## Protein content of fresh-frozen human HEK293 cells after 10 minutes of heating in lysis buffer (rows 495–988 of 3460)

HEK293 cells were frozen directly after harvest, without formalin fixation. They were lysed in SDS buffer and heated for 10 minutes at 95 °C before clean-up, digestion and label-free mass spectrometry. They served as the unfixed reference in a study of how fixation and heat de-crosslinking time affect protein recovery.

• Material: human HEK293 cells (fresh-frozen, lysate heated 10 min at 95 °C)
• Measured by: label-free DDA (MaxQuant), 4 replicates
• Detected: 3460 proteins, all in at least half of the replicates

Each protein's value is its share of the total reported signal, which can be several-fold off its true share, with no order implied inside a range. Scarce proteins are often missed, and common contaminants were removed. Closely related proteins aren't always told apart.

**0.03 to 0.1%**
Acetyl-CoA acetyltransferase, mitochondrial (ACAT1); AP-1 complex subunit beta-1 (AP1B1); Rho GDP-dissociation inhibitor 1 (ARHGDIA); ATPase family AAA domain-containing protein 3A (ATAD3A); Ribosome biogenesis protein BRX1 homolog (BRIX1); Coatomer subunit alpha (COPA); Cytochrome c oxidase subunit 5B, mitochondrial (COX5B); H/ACA ribonucleoprotein complex subunit DKC1 (DKC1); Deoxyuridine 5'-triphosphate nucleotidohydrolase, mitochondrial (DUT); Eukaryotic translation initiation factor 1A, X-chromosomal (EIF1AX/EIF1AY); Eukaryotic translation initiation factor 3 subunit L (EIF3L); Emerin (EMD); RNA-binding protein EWS (EWSR1); Four and a half LIM domains protein 1 (FHL1); Peptidyl-prolyl cis-trans isomerase FKBP3 (FKBP3); Glutamine amidotransferase-like class 1 domain-containing protein 3, mitochondrial (GATD3); Glutaredoxin-3 (GLRX3); Histidine--tRNA ligase, cytoplasmic (HARS1).
Ras GTPase-activating-like protein IQGAP1 (IQGAP1); Kinectin (KTN1); Protein mago nashi homolog 2 (MAGOHB); MARCKS-related protein (MARCKSL1); DNA replication licensing factor MCM5 (MCM5); DNA replication licensing factor MCM7 (MCM7); Programmed cell death 6-interacting protein (PDCD6IP); Protein disulfide-isomerase A6 (PDIA6); Protein phosphatase 1G (PPM1G); Proteasome subunit alpha type-6 (PSMA6); 26S proteasome regulatory subunit 6B (PSMC4); 26S proteasome regulatory subunit 8 (PSMC5); 26S proteasome non-ATPase regulatory subunit 1 (PSMD1); Poly(U)-binding-splicing factor PUF60 (PUF60); Glutamine--tRNA ligase (QARS1); Ras-related protein Rab-7a (RAB7A); UV excision repair protein RAD23 homolog B (RAD23B); Small ribosomal subunit protein uS14 (RPS29).
Serpin H1 (SERPINH1); ADP/ATP translocase 2 (SLC25A5); Small nuclear ribonucleoprotein F (SNRPF); Small nuclear ribonucleoprotein G (SNRPG/SNRPGP15); Cytochrome b-c1 complex subunit 2, mitochondrial (UQCRC2); Exportin-1 (XPO1).

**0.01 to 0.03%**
ATP-binding cassette sub-family E member 1 (ABCE1); ATP-binding cassette sub-family F member 1 (ABCF1); ATP-binding cassette sub-family F member 2 (ABCF2); 3-ketoacyl-CoA thiolase, mitochondrial (ACAA2); Acetyl-CoA acetyltransferase, cytosolic (ACAT2); Apoptotic chromatin condensation inducer in the nucleus (ACIN1); Aconitate hydratase, mitochondrial (ACO2); Alpha-centractin (ACTR1A).
Actin-related protein 2 (ACTR2); Actin-related protein 3 (ACTR3); Adenylosuccinate lyase (ADSL); Adenylosuccinate synthetase isozyme 2 (ADSS2); Mitochondrial inner membrane m-AAA protease component AFG3L2 (AFG3L2); Alkyldihydroxyacetonephosphate synthase, peroxisomal (AGPS); Activator of 90 kDa heat shock protein ATPase homolog 1 (AHSA1); Aminoacyl tRNA synthase complex-interacting multifunctional protein 1 (AIMP1).
A-kinase anchor protein 12 (AKAP12); Aldehyde dehydrogenase, mitochondrial (ALDH2); Succinate-semialdehyde dehydrogenase, mitochondrial (ALDH5A1); Alpha-aminoadipic semialdehyde dehydrogenase (ALDH7A1); 4-trimethylaminobutyraldehyde dehydrogenase (ALDH9A1); Annexin A11 (ANXA11); Annexin A6 (ANXA6); Annexin A7 (ANXA7).
AP-3 complex subunit beta-1 (AP3B1); DNA repair nuclease/redox regulator APEX1 (APEX1); Apoptosis inhibitor 5 (API5); Adipocyte plasma membrane-associated protein (APMAP); Adenine phosphoribosyltransferase (APRT); Coatomer subunit delta (ARCN1); Actin-related protein 2/3 complex subunit 2 (ARPC2); Asparagine synthetase [glutamine-hydrolyzing] (ASNS).
Sodium/potassium-transporting ATPase subunit beta-3 (ATP1B3); ATP synthase F(1) complex subunit delta, mitochondrial (ATP5F1D); ATP synthase subunit epsilon-like protein, mitochondrial (ATP5F1EP2/ATP5F1E); ATP synthase F(0) complex subunit g, mitochondrial (ATP5MG); ATP synthase peripheral stalk subunit d, mitochondrial (ATP5PD); ATP synthase peripheral stalk subunit F6, mitochondrial (ATP5PF); ATP synthase peripheral stalk subunit OSCP, mitochondrial (ATP5PO); V-type proton ATPase subunit B, brain isoform (ATP6V1B2).
Ataxin-2-like protein (ATXN2L); Beta-2-microglobulin (B2M); Mitochondrial dicarboxylate carrier (B4DLN1); BAG family molecular chaperone regulator 2 (BAG2); Large proline-rich protein BAG6 (BAG6); Brain acid soluble protein 1 (BASP1); Bleomycin hydrolase (BLMH); Flavin reductase (NADPH) (BLVRB).
BolA-like protein 2 (BOLA2); Transcription factor BTF3 (BTF3); Transcription factor BTF3 homolog 4 (BTF3L4); Bystin (BYSL); eIF5-mimic protein 2 (BZW1); Multifunctional protein CAD (CAD); F-actin-capping protein subunit alpha-1 (CAPZA1); Caspase-8 (CASP8).
Carbonyl reductase [NADPH] 1 (CBR1); PAT complex subunit CCDC47 (CCDC47); Hsp90 co-chaperone Cdc37 (CDC37); Cell division control protein 42 homolog (CDC42); Cell division cycle 5-like protein (CDC5L); MICOS complex subunit MIC19 (CHCHD3); Calcium homeostasis endoplasmic reticulum protein (CHERP); Acidic mammalian chitinase (CHIA).
Charged multivesicular body protein 1a (CHMP1A); Charged multivesicular body protein 4b (CHMP4B); Cysteine and histidine-rich domain-containing protein 1 (CHORDC1); Chromatin target of PRMT1 protein (CHTOP); Anamorsin (CIAPIN1); Cytoskeleton-associated protein 5 (CKAP5); Creatine kinase U-type, mitochondrial (CKMT1A); Chloride intracellular channel protein 1 (CLIC1).
Chloride intracellular channel protein 4 (CLIC4); Clathrin interactor 1 (CLINT1); Clathrin light chain A (CLTA); CCHC-type zinc finger nucleic acid binding protein (CNBP); Calponin-3 (CNN3); Protein canopy homolog 2 (CNPY2); Cytochrome c oxidase assembly factor 3 homolog, mitochondrial (COA3); Procollagen galactosyltransferase 1 (COLGALT1).
Coatomer subunit beta (COPB1); Coatomer subunit beta' (COPB2); COP9 signalosome complex subunit 2 (COPS2); COP9 signalosome complex subunit 3 (COPS3); Cytochrome c oxidase subunit 6B1 (COX6B1); Cytochrome c oxidase subunit 6C (COX6C); Copine-3 (CPNE3); Cleavage and polyadenylation specificity factor subunit 6 (CPSF6).
Casein kinase II subunit alpha (CSNK2A1/CSNK2A3); Casein kinase II subunit beta (CSNK2B); C-terminal-binding protein 2 (CTBP2); Catenin alpha-1 (CTNNA1); Cathepsin D (CTSD); Src substrate cortactin (CTTN); Cullin-1 (CUL1); Cullin-4B (CUL4B).
Cytochrome b5 type B (CYB5B); NADH-cytochrome b5 reductase 3 (CYB5R3); Drebrin (DBN1); Dynactin subunit 2 (DCTN2); dCTP pyrophosphatase 1 (DCTPP1); D-dopachrome decarboxylase (DDT/DDTL); ATP-dependent RNA helicase DDX18 (DDX18); ATP-dependent RNA helicase DDX19A (DDX19A/DDX19B).
Probable ATP-dependent RNA helicase DDX23 (DDX23); Probable ATP-dependent RNA helicase DDX27 (DDX27); ATP-dependent RNA helicase DDX39A (DDX39A); ATP-dependent RNA helicase DDX50 (DDX50); Probable ATP-dependent RNA helicase DDX6 (DDX6); Dihydrofolate reductase (DHFR); ATP-dependent RNA helicase DHX30 (DHX30); Protein diaphanous homolog 1 (DIAPH1).
Dihydrolipoyllysine-residue succinyltransferase component of 2-oxoglutarate dehydrogenase complex, mitochondrial (DLST); DnaJ homolog subfamily A member 2 (DNAJA2); DnaJ homolog subfamily C member 8 (DNAJC8); Dynamin-1-like protein (DNM1L); Dynamin-2 (DNM2); DNA (cytosine-5)-methyltransferase 1 (DNMT1); Dihydropyrimidinase-related protein 2 (DPYSL2); Destrin (DSTN).
Thymidylate kinase (DTYMK); Dynein light chain 1, cytoplasmic (DYNLL1); Delta(3,5)-Delta(2,4)-dienoyl-CoA isomerase, mitochondrial (ECH1); Enoyl-CoA delta isomerase 2 (ECI2); Enhancer of mRNA-decapping protein 4 (EDC4); Early endosome antigen 1 (EEA1); Translation initiation factor eIF2B subunit beta (EIF2B2); Eukaryotic translation initiation factor 3 subunit D (EIF3D).
Eukaryotic translation initiation factor 3 subunit F (EIF3F); Eukaryotic translation initiation factor 3 subunit H (EIF3H); Eukaryotic translation initiation factor 3 subunit J (EIF3J); Eukaryotic translation initiation factor 3 subunit K (EIF3K); Eukaryotic translation initiation factor 4B (EIF4B); Eukaryotic translation initiation factor 4E (EIF4E); Eukaryotic translation initiation factor 4H (EIF4H); Eukaryotic translation initiation factor 5 (EIF5).
Eukaryotic translation initiation factor 5B (EIF5B); Elongin-C (ELOC); Protein enabled homolog (ENAH); Alpha-endosulfine (ENSA); Band 4.1-like protein 3 (EPB41L3); Epiplakin (EPPK1); Erlin-2 (ERLIN2); Fatty acid-binding protein 5 (FABP5).
Phenylalanine--tRNA ligase alpha subunit (FARSA); Phenylalanine--tRNA ligase beta subunit (FARSB); Ubiquitin-like FUBI-ribosomal protein eS30 fusion protein (FAU); Squalene synthase (FDFT1); Farnesyl pyrophosphate synthase (FDPS); Flap endonuclease 1 (FEN1); Fumarate hydratase, mitochondrial (FH); Peptidyl-prolyl cis-trans isomerase FKBP1A (FKBP1A).
Fascin (FSCN1); pre-rRNA 2'-O-ribose RNA methyltransferase FTSJ3 (FTSJ3); RNA-binding protein FXR1 (FXR1); Glucose-6-phosphate 1-dehydrogenase (G6PD); Gamma-aminobutyric acid receptor-associated protein-like 2 (GABARAPL2); Glycine--tRNA ligase (GARS1); Gem-associated protein 5 (GEMIN5); Glyoxalase domain-containing protein 4 (GLOD4).
GMP synthase [glutamine-hydrolyzing] (GMPS); Guanine nucleotide-binding protein G(i) subunit alpha-3 (GNAI3); Guanine nucleotide-binding protein G(I)/G(S)/G(T) subunit beta-1 (GNB1); Guanine nucleotide-binding protein G(I)/G(S)/G(O) subunit gamma-12 (GNG12); Guanine nucleotide-binding protein G(I)/G(S)/G(O) subunit gamma-5 (GNG5); Guanine nucleotide-binding protein-like 3 (GNL3); Aspartate aminotransferase, cytoplasmic (GOT1); COP9 signalosome complex subunit 1 (GPS1).
Growth factor receptor-bound protein 2 (GRB2); GrpE protein homolog 1, mitochondrial (GRPEL1); G-rich sequence factor 1 (GRSF1); Glutathione reductase, mitochondrial (GSR); GTP-binding protein 4 (GTPBP4); Histone H1.10 (H1-10); Very-long-chain (3R)-3-hydroxyacyl-CoA dehydratase 3 (HACD3); Trifunctional enzyme subunit alpha, mitochondrial (HADHA).
Trifunctional enzyme subunit beta, mitochondrial (HADHB); Host cell factor 1 (HCFC1); Hepatoma-derived growth factor-related protein 2 (HDGFL2); Vigilin (HDLBP); Hexokinase-1 (HK1); HLA class I histocompatibility antigen, A alpha chain (HLA-A); Signal peptide peptidase (HM13); High mobility group protein HMG-I/HMG-Y (HMGA1).
Non-histone chromosomal protein HMG-14 (HMGN1); Heterogeneous nuclear ribonucleoprotein H2 (HNRNPH2); Heterogeneous nuclear ribonucleoprotein U-like protein 2 (HNRNPUL2); Heterochromatin protein 1-binding protein 3 (HP1BP3); Very-long-chain 3-oxoacyl-CoA reductase (HSD17B12); E3 ubiquitin-protein ligase HUWE1 (HUWE1); Hypoxia up-regulated protein 1 (HYOU1); Isocitrate dehydrogenase [NAD] subunit beta, mitochondrial (IDH3B).
Importin-7 (IPO7); Integrin beta-1 (ITGB1); Jupiter microtubule associated homolog 1 (JPT1); Jupiter microtubule associated homolog 2 (JPT2); Kinesin-like protein KIF11 (KIF11); Kinesin light chain 1 (KLC1); Importin subunit alpha-4 (KPNA3); Lysosome-associated membrane glycoprotein 1 (LAMP1).
La-related protein 1 (LARP1); Plastin-2 (LCP1); Mitochondrial proton/calcium exchanger protein (LETM1); LIM domain and actin-binding protein 1 (LIMA1); Protein lin-7 homolog C (LIN7C); Protein ERGIC-53 (LMAN1); Vesicular integral-membrane protein VIP36 (LMAN2); Lon protease homolog, mitochondrial (LONP1).
Alpha-2-macroglobulin receptor-associated protein (LRPAP1); Leucine-rich repeat-containing protein 47 (LRRC47); Protein LSM14 homolog A (LSM14A); Luc7-like protein 3 (LUC7L3); Cell growth-regulating nucleolar protein (LYAR); Microtubule-associated protein 1B (MAP1B); Dual specificity mitogen-activated protein kinase kinase 1 (MAP2K1); Microtubule-associated protein 4 (MAP4).
Mitogen-activated protein kinase 1 (MAPK1); Mediator of DNA damage checkpoint protein 1 (MDC1); Methionine aminopeptidase 2 (METAP2); mRNA turnover protein 4 homolog (MRTO4); Moesin (MSN); Cytochrome c oxidase subunit 2 (MT-CO2); Metastasis-associated protein MTA2 (MTA2); Protein LYRIC (MTDH).
Monofunctional C1-tetrahydrofolate synthase, mitochondrial (MTHFD1L); Exosome RNA helicase MTR4 (MTREX); N-alpha-acetyltransferase 10 (NAA10); N-alpha-acetyltransferase 50 (NAA50); Nascent polypeptide-associated complex subunit alpha (NACA); Nicotinamide phosphoribosyltransferase (NAMPT); Nucleosome assembly protein 1 like 1 (NAP1L1); Alpha-soluble NSF attachment protein (NAPA).
Asparagine--tRNA ligase, cytoplasmic (NARS1); RNA cytidine acetyltransferase (NAT10); Nuclear cap-binding protein subunit 1 (NCBP1); Protein NDRG1 (NDRG1); Cytochrome c oxidase subunit NDUFA4 (NDUFA4); NADH dehydrogenase [ubiquinone] iron-sulfur protein 2, mitochondrial (NDUFS2); Na(+)/H(+) exchange regulatory cofactor NHE-RF1 (NHERF1); NF-kappa-B-repressing factor (NKRF).
Glycylpeptide N-tetradecanoyltransferase 1 (NMT1); NAD(P) transhydrogenase, mitochondrial (NNT); Nucleolar complex protein 2 homolog (NOC2L); Vesicle-fusing ATPase (NSF); NSFL1 cofactor p47 (NSFL1C); Nuclear ubiquitous casein and cyclin-dependent kinase substrate 1 (NUCKS1); Cleavage and polyadenylation specificity factor subunit 5 (NUDT21); ADP-sugar pyrophosphatase (NUDT5).
Nuclear pore complex protein Nup155 (NUP155); Nuclear pore complex protein Nup205 (NUP205); Nuclear pore membrane glycoprotein 210 (NUP210); Nuclear pore complex protein Nup50 (NUP50); Nuclear transport factor 2 (NUTF2); Ubiquitin thioesterase OTUB1 (OTUB1); Succinyl-CoA:3-ketoacid coenzyme A transferase 1, mitochondrial (OXCT1); Protein-L-isoaspartate(D-aspartate) O-methyltransferase (PCMT1).
Protein RRP5 homolog (PDCD11); Pyruvate dehydrogenase E1 component subunit alpha, somatic form, mitochondrial (PDHA1); Pyruvate dehydrogenase E1 component subunit beta, mitochondrial (PDHB); PDZ and LIM domain protein 1 (PDLIM1); PDZ and LIM domain protein 5 (PDLIM5); Sister chromatid cohesion protein PDS5 homolog A (PDS5A); Proline-, glutamic acid- and leucine-rich protein 1 (PELP1); Pescadillo homolog (PES1).
Prefoldin subunit 2 (PFDN2); ATP-dependent 6-phosphofructokinase, platelet type (PFKP); PHD finger-like domain-containing protein 5A (PHF5A); Peptidyl-prolyl cis-trans isomerase NIMA-interacting 4 (PIN4); Phosphatidylinositol transfer protein beta isoform (PITPNB); Presequence protease, mitochondrial (PITRM1); Plectin (PLEC); Mitochondrial-processing peptidase subunit alpha (PMPCA).
Mitochondrial-processing peptidase subunit beta (PMPCB); Purine nucleoside phosphorylase (PNP); Polyribonucleotide nucleotidyltransferase 1, mitochondrial (PNPT1); Amidophosphoribosyltransferase (PPAT); Peptidyl-prolyl cis-trans isomerase F, mitochondrial (PPIF); Peptidyl-prolyl cis-trans isomerase-like 1 (PPIL1); Serine/threonine-protein phosphatase PP1-gamma catalytic subunit (PPP1CC); Serine/threonine-protein phosphatase 2A catalytic subunit alpha isoform (PPP2CA).
Serine/threonine-protein phosphatase 2A 55 kDa regulatory subunit B alpha isoform (PPP2R2A); Protein arginine N-methyltransferase 1 (PRMT1); Protein arginine N-methyltransferase 5 (PRMT5); Pre-mRNA-processing factor 40 homolog A (PRPF40A); Pre-mRNA-processing factor 6 (PRPF6); Protein PRRC2C (PRRC2C); Prosaposin (PSAP); Proteasome subunit alpha type-2 (PSMA2).
Proteasome subunit alpha type-3 (PSMA3); Proteasome subunit beta type-1 (PSMB1); Proteasome subunit beta type-5 (PSMB5); Proteasome subunit beta type-6 (PSMB6); Proteasome subunit beta type-7 (PSMB7); 26S proteasome regulatory subunit 4 (PSMC1); 26S proteasome regulatory subunit 7 (PSMC2); 26S proteasome regulatory subunit 6A (PSMC3).
26S proteasome regulatory subunit 10B (PSMC6); 26S proteasome non-ATPase regulatory subunit 12 (PSMD12); 26S proteasome non-ATPase regulatory subunit 13 (PSMD13); 26S proteasome non-ATPase regulatory subunit 3 (PSMD3); 26S proteasome non-ATPase regulatory subunit 4 (PSMD4); 26S proteasome non-ATPase regulatory subunit 6 (PSMD6); 26S proteasome non-ATPase regulatory subunit 7 (PSMD7); 26S proteasome non-ATPase regulatory subunit 8 (PSMD8).
Proteasome activator complex subunit 1 (PSME1); Proteasome activator complex subunit 3 (PSME3); Paraspeckle component 1 (PSPC1); Parathymosin (PTMS); Tyrosine-protein phosphatase non-receptor type 1 (PTPN1); Ras-related protein Rab-21 (RAB21); Ras-related protein Rab-4A (RAB4A); Ras-related protein Rab-5C (RAB5C).
Ras-related C3 botulinum toxin substrate 1 (RAC1/RAC2); DNA repair protein RAD50 (RAD50); mRNA export factor RAE1 (RAE1); Ras-related protein Rap-1b (RAP1B/RAP1BL); RNA-binding protein 10 (RBM10); Splicing factor 45 (RBM17); RNA-binding protein 25 (RBM25); RNA-binding protein 3 (RBM3).
RNA-binding protein 39 (RBM39); RNA-binding protein 4 (RBM4); Reticulocalbin-1 (RCN1); Reticulocalbin-2 (RCN2); Radixin (RDX); Receptor expression-enhancing protein 5 (REEP5); Ribonuclease inhibitor (RNH1); RNA-binding protein with serine-rich domain 1 (RNPS1).
Replication protein A 70 kDa DNA-binding subunit (RPA1); Replication protein A 32 kDa subunit (RPA2); Large ribosomal subunit protein eL19 (RPL19); Large ribosomal subunit protein eL43 (RPL37A); Large ribosomal subunit protein eL38 (RPL38); Putative ribosomal protein eL39-like 5 (RPL39P5/RPL39); Dolichyl-diphosphooligosaccharide--protein glycosyltransferase subunit 2 (RPN2); Small ribosomal subunit protein eS24 (RPS24).
Ribosome-binding protein 1 (RRBP1); Ribonucleoside-diphosphate reductase large subunit (RRM1); Ribosomal RNA processing protein 1 homolog A (RRP1); RRP12-like protein (RRP12); Ribosome biogenesis regulatory protein homolog (RRS1); Reticulon-3 (RTN3); Reticulon-4 (RTN4); RNA transcription, translation and transport factor protein (RTRAF).
Histone deacetylase complex subunit SAP18 (SAP18); Small COPII coat GTPase SAR1A (SAR1A); Serine--tRNA ligase, cytoplasmic (SARS1); Ribosome maturation protein SBDS (SBDS); Sterol carrier protein 2 (SCP2); Succinate dehydrogenase [ubiquinone] iron-sulfur subunit, mitochondrial (SDHB); Protein SEC13 homolog (SEC13); Vesicle-trafficking protein SEC22b (SEC22B).
Protein transport protein Sec61 subunit beta (SEC61B); Septin-11 (SEPTIN11); Septin-2 (SEPTIN2); Septin-7 (SEPTIN7); Splicing factor 1 (SF1); Splicing factor 3B subunit 5 (SF3B5); Small glutamine-rich tetratricopeptide repeat-containing protein alpha (SGTA); S-phase kinase-associated protein 1 (SKP1).
Monocarboxylate transporter 1 (SLC16A1); Neutral amino acid transporter B(0) (SLC1A5); Electrogenic aspartate/glutamate antiporter SLC25A13, mitochondrial (SLC25A13); Amino acid transporter heavy chain SLC3A2 (SLC3A2); SRA stem-loop-interacting RNA-binding protein, mitochondrial (SLIRP); SWI/SNF-related matrix-associated actin-dependent regulator of chromatin subfamily A member 4 (SMARCA4); SWI/SNF complex subunit SMARCC2 (SMARCC2); Structural maintenance of chromosomes protein 2 (SMC2).
U5 small nuclear ribonucleoprotein 40 kDa protein (SNRNP40); U2 small nuclear ribonucleoprotein A' (SNRPA1); U2 small nuclear ribonucleoprotein B'' (SNRPB2); U1 small nuclear ribonucleoprotein C (SNRPC); Small nuclear ribonucleoprotein Sm D1 (SNRPD1); NHP2-like protein 1 (SNU13); SNW domain-containing protein 1 (SNW1); Superoxide dismutase [Mn], mitochondrial (SOD2).
Protein SON (SON); Sorbitol dehydrogenase (SORD); C-Jun-amino-terminal kinase-interacting protein 4 (SPAG9); Sorcin (SRI); Signal recognition particle subunit SRP68 (SRP68); Signal recognition particle subunit SRP72 (SRP72); Signal recognition particle 9 kDa protein (SRP9); SRSF protein kinase 1 (SRPK1).
Signal recognition particle receptor subunit beta (SRPRB); Serine/arginine repetitive matrix protein 1 (SRRM1); Serine/arginine-rich splicing factor 2 (SRSF2); Translocon-associated protein subunit delta (SSR4); Double-stranded RNA-binding protein Staufen homolog 1 (STAU1); Stomatin-like protein 2, mitochondrial (STOML2); Spermatid perinuclear RNA-binding protein (STRBP); Dolichyl-diphosphooligosaccharide--protein glycosyltransferase subunit STT3A (STT3A).
E3 ubiquitin-protein ligase CHIP (STUB1); Succinate--CoA ligase [ADP-forming] subunit beta, mitochondrial (SUCLA2); Succinate--CoA ligase [ADP/GDP-forming] subunit alpha, mitochondrial (SUCLG1); Protein SGT1 homolog (SUGT1); Sulfotransferase 1A1 (SULT1A1/SULT1A2/SULT1A4/…); Small ubiquitin-related modifier 1 (SUMO1); Transcription elongation factor SPT5 (SUPT5H); Transcription elongation regulator 1 (TCERG1).
Very-long-chain enoyl-CoA reductase (TECR); Testin (TES); Transcription factor A, mitochondrial (TFAM); Transferrin receptor protein 1 (TFRC); Mitochondrial import inner membrane translocase subunit TIM44 (TIMM44); Mitochondrial import inner membrane translocase subunit TIM50 (TIMM50); Thioredoxin-related transmembrane protein 1 (TMX1); Transportin-1 (TNPO1).
Mitochondrial import receptor subunit TOM20 homolog (TOMM20); Mitochondrial import receptor subunit TOM22 homolog (TOMM22); Mitochondrial import receptor subunit TOM5 homolog (TOMM5); Cellular tumor antigen p53 (TP53); Tumor protein D54 (TPD52L2); Tropomyosin alpha-4 chain (TPM4); Tripeptidyl-peptidase 2 (TPP2); Transformer-2 protein homolog beta (TRA2B).
Pachytene checkpoint protein 2 homolog (TRIP13); tRNA methyltransferase 10 homolog C (TRMT10C); Elongation factor Ts, mitochondrial (TSFM); Tubulin--tyrosine ligase-like protein 12 (TTLL12); Alpha-taxilin (TXLNA); Thioredoxin domain-containing protein 12 (TXNDC12); Thioredoxin-like protein 1 (TXNL1); Thioredoxin reductase 1, cytoplasmic (TXNRD1).
U2 snRNP-associated SURP motif-containing protein (U2SURP); Ubiquitin-associated protein 2-like (UBAP2L); Ubiquitin-conjugating enzyme E2 K (UBE2K); Ubiquitin-conjugating enzyme E2 L3 (UBE2L3/UBE2L5); NEDD8-conjugating enzyme Ubc12 (UBE2M); Ubiquilin-1 (UBQLN1); Nucleolar transcription factor 1 (UBTF); E3 ubiquitin-protein ligase UHRF1 (UHRF1).
Regulator of nonsense transcripts 1 (UPF1); Cytochrome b-c1 complex subunit Rieske, mitochondrial (UQCRFS1/UQCRFS1P1); Ubiquitin carboxyl-terminal hydrolase 5 (USP5); Ubiquitin carboxyl-terminal hydrolase 7 (USP7); Ubiquitin carboxyl-terminal hydrolase 9X (USP9X); Prefoldin subunit 3 (VBP1); Non-selective voltage-gated ion channel VDAC3 (VDAC3); Vacuolar protein sorting-associated protein 26A (VPS26A).
Vacuolar protein sorting-associated protein 29 (VPS29); Vacuolar protein sorting-associated protein 35 (VPS35); Tryptophan--tRNA ligase, cytoplasmic (WARS1); WD repeat-containing protein 18 (WDR18); WD repeat-containing protein 43 (WDR43); Exportin-5 (XPO5); 5'-3' exoribonuclease 2 (XRN2); YTH domain-containing family protein 2 (YTHDF2).
Zinc finger CCCH domain-containing protein 14 (ZC3H14); Zinc finger RNA-binding protein (ZFR); BUB3-interacting and GLEBS motif-containing protein ZNF207 (ZNF207); DBIRD complex subunit ZNF326 (ZNF326).